== Adenylate kinase isoenzyme 6 (Ak6), Mus musculus ==

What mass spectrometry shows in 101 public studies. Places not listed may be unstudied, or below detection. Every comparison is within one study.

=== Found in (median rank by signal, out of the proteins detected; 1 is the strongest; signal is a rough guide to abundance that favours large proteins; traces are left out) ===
MIN6 cells — no. 1200 of 8300 (1 study)
Hepa 1-6 cells — no. 1500 of 7800 (1 study)
blastocyst — no. 1300 of 5200 (2 studies, 1300 to 1400)
morula — no. 1300 of 4300 (2 studies, 1200 to 1400)
IMG microglial cells — no. 2400 of 8100 (1 study)
pancreatic cancer organoids — no. 2000 of 5100 (1 study)
neuroblastoma tumor — no. 2600 of 8200 (2 studies, 2100 to 3100)
BMA3.1A7 cells — no. 2200 of 5500 (1 study)
spinal cord stem cell cultures — no. 2800 of 7700 (1 study)
Neuro-2a cells — no. 2800 of 7200 (2 studies, 2600 to 3000)
Ba/F3 cells — no. 2600 of 4900 (1 study)
RAW264.7 cells — no. 3000 of 6200 (1 study)
pancreatic epithelial cells — no. 2800 of 5400 (1 study)
AML cells — no. 2900 of 5600 (1 study)
embryonic stem cells — no. 2900 of 5200 (17 studies, middle half 2500 to 3800)
CD4+ T cells — no. 3500 of 7500 (2 studies, 1800 to 5100)
pancreatic cancer cells — no. 3400 of 7100 (1 study)
immortalized bone marrow-derived macrophages — no. 3200 of 6300 (1 study)
tenocytes — no. 3200 of 6200 (1 study)
NIH-3T3 cells — no. 3400 of 6800 (1 study)
E0771 cells — no. 3200 of 6000 (1 study)
spinal cord neural stem cells — no. 3100 of 5400 (1 study)
gastruloids — no. 3000 of 5000 (1 study)
skeletal muscle — no. 2800 of 4200 (4 studies, 2200 to 3800)
BV-2 cells — no. 3600 of 7100 (2 studies, 3100 to 4100)
ML-1 cells — no. 3700 of 7000 (1 study)
immortalized macrophages — no. 3200 of 4900 (1 study)
T cells — no. 3900 of 7400 (1 study)
MutuDC cells — no. 3600 of 6400 (1 study)
somites — no. 4000 of 7500 (1 study)
posterior presomitic mesoderm — no. 4000 of 7400 (1 study)
spleen — no. 4200 of 8300 (2 studies, 3300 to 5200)
leukemia stem cells — no. 3700 of 6100 (2 studies, 2200 to 5200)
pluripotent stem cells — no. 4000 of 7000 (1 study)
colon epithelial cells — no. 3300 of 4700 (1 study)
MH22a cells — no. 3800 of 6300 (1 study)
CD8+ T cells — no. 4100 of 6900 (6 studies, 3100 to 4800)
C2C12 cells — no. 3900 of 6100 (2 studies, 2800 to 4900)
small cell lung cancer cells — no. 3800 of 5700 (1 study)
embryonic fibroblasts — no. 4200 of 6900 (9 studies, middle half 3300 to 4300)
activated B cells — no. 4500 of 7800 (2 studies, 3900 to 5100)
testis — no. 5000 of 9600 (2 studies, 4900 to 5100)
kidney — no. 4300 of 6800 (1 study)
liver — no. 4200 of 6500 (5 studies, 1100 to 5900)
cytotoxic T cells — no. 4400 of 6800 (3 studies, 3800 to 4600)
J774A.1 cells — no. 4100 of 5900 (1 study)
primary myoblasts — no. 4200 of 6000 (1 study)
heart — no. 4200 of 6000 (1 study)
B cells — no. 4900 of 7500 (1 study)
spinal cord macrophages — no. 5200 of 8400 (1 study)
spermatogonia — no. 4900 of 7300 (1 study)
anterior presomitic mesoderm — no. 5100 of 7500 (1 study)
podocytes — no. 5100 of 7400 (1 study)
thymus — no. 5400 of 8000 (1 study)
primary neurons — no. 6300 of 9200 (1 study)

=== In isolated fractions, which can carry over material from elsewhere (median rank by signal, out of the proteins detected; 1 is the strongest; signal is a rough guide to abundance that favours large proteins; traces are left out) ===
bone marrow, cytoplasm — no. 2200 of 8000 (1 study)

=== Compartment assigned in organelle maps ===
cytoplasm — liver

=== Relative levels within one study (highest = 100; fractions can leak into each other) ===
blastocyst 100, morula 82, 8-cell embryo 55, 4-cell embryo 44, down to late 2-cell embryo 6

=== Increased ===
4-cell embryo vs late 2-cell embryo, in mouse oocytes and preimplantation embryos: 6× (n=3)
LPS + IL-4 stimulation vs naive, in primary B cells from mouse lymph nodes, activated in culture: quantified only in LPS + IL-4 (n=3)
activated vs naive, in primary B cells from mouse lymph nodes: quantified only in Activated control (n=3)
LPS and IL-4 (24 h) vs naive, in CD19+ B cells sorted from lymph nodes of adult C57BL/6 mice: quantified only in LPS + IL-4 (n=3)
TLR9 ligand added vs none, in wild-type B cells stimulated with anti-IgM and anti-CD40, in splenic CD23+ B cells from mice, purified and stimulated in vitro: 1.7× (n=4)
TLR9 ligand added vs none, in Rock1 knockout B cells stimulated with anti-IgM and anti-CD40, in splenic CD23+ B cells from mice, purified and stimulated in vitro: 1.5× (n=4)
anti-CD40 + IL-4 (40 h) vs naive, in B cells purified from lymph nodes of adult C57BL/6 mice: quantified only in CD40 + IL-4 (n=3)
anti-IgM + anti-CD40 (40 h) vs naive, in B cells purified from lymph nodes of adult C57BL/6 mice: quantified only in IgM + CD40 (n=3)
anti-IgM + anti-CD40 + IL-4 (40 h) vs naive, in B cells purified from lymph nodes of adult C57BL/6 mice: quantified only in IgM + CD40 + IL-4 (n=3)
anti-IgM + IL-4 (40 h) vs naive, in B cells purified from lymph nodes of adult C57BL/6 mice: quantified only in IgM + IL-4 (n=3)
CD3/CD28 activation for 24 h vs non-stimulated, empty vector, in primary CD4+ T cells from mice transduced with an empty vector: 1.5× (n=4)
CD3/CD28 activation for 48 h vs non-stimulated, empty vector, in primary CD4+ T cells from mice transduced with an empty vector: 1.8× (n=4)
CD3/CD28 stimulation for 48 h vs not stimulated, Foxk1 knockout, in CD8+ T cells from wild-type mice: quantified only in KO 48 h (n=4)
serum/LIF steady state vs 2iL ground state, in mouse E14Tg2a embryonic stem cells: quantified only in SL steady state (n=3)
epiblast-like stem cells (72 h) vs 2iL ground state, in mouse E14Tg2a embryonic stem cells: quantified only in EpiLSC (n=3)
2iL to serum/LIF for 1 day vs 2iL, in mouse E14Tg2a embryonic stem cells: quantified only in SL day 1 (n=3)
2iL to serum/LIF for 3 days vs 2iL, in mouse E14Tg2a embryonic stem cells: quantified only in SL day 3 (n=3)
epiblast-like cells (48 h differentiation) vs naive embryonic stem cells, both wild type, in epiblast-like cells differentiated for 48 h from mouse J1 embryonic stem cells vs naive mouse J1 embryonic stem cells cultured in 2i/LIF: 1.5× (n=3)
Pam3CSK4 (100 ng/mL, 6 h) vs untreated, in immortalized bone-marrow-derived macrophages from mice: 3.8× (n=3)
transfected Kdo2-lipid A (1 ng/mL, 24 h) vs untreated, in immortalized bone-marrow-derived macrophages from mice: 3.8× (n=3)
Pam3CSK4 priming then transfected Kdo2-lipid A vs untreated, in immortalized bone-marrow-derived macrophages from mice: 4.1× (n=3)
Pam3CSK4 priming then transfected lipid IVa vs untreated, in immortalized bone-marrow-derived macrophages from mice: 4.2× (n=3)
LPS (24 h) vs untreated, in immortalized mouse macrophages (wild type): 1.6× (n=3)
LPS (6 h) vs untreated, in MARCKS knockout cells, in immortalized mouse macrophages with CRISPR MARCKS knockout: 1.7× (n=3)
LPS (24 h) vs untreated, in MARCKS knockout cells, in immortalized mouse macrophages with CRISPR MARCKS knockout: 2× (n=3)
low arginine vs normal arginine medium, both with DMSO, in mouse MBEC4 brain microvascular endothelial cells: 1.8× (n=3)
low arginine vs normal arginine medium, both with GCN2iB, in mouse MBEC4 brain microvascular endothelial cells: 2.7× (n=3)

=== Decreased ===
rapamycin vs no rapamycin, both with anti-IgM + anti-CD40 + IL-4, in primary B cells from mouse lymph nodes, activated in culture: 2.8× (n=3)
MYCi361 vs untreated, both activated, in primary B cells from mouse lymph nodes: 3.1× (n=3)
quizartinib (24 h) vs untreated, in mouse Ba/F3 cells expressing FLT3-ITD with the insertion in the juxtamembrane domain: 2.4× (n=4)
CYLD-deficient vs wild-type, day 3 of reprogramming, in mouse embryonic fibroblasts and early iPSC colonies during reprogramming with Yamanaka factors: quantified only in WT day 3 (n=3)
Ctu1 knockout vs control, both with 50 nM rapamycin, in mouse EPP2 pancreatic cancer cells with doxycycline-induced Cas9: 2.2× (n=5)
Elp3 knockout vs control, both with 50 nM rapamycin, in mouse EPP2 pancreatic cancer cells with doxycycline-induced Cas9: 1.7× (n=5)
50 nM rapamycin (40 h) vs DMSO in Ctu1 knockout cells, in mouse EPP2 pancreatic cancer cells with doxycycline-induced Cas9: 1.8× (n=5)
tirapazamine-resistant subline (kept in 5 µM tirapazamine) vs parental line, in mouse MH22a hepatoma cells: 1.5× (n=3)
early diplotene vs late pachytene spermatocytes, in sorted male germ cells from mouse testis: quantified only in Late pachytene (n=3)

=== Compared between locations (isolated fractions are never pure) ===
lung vs liver, in Mus musculus membranes: 41× higher (n=3)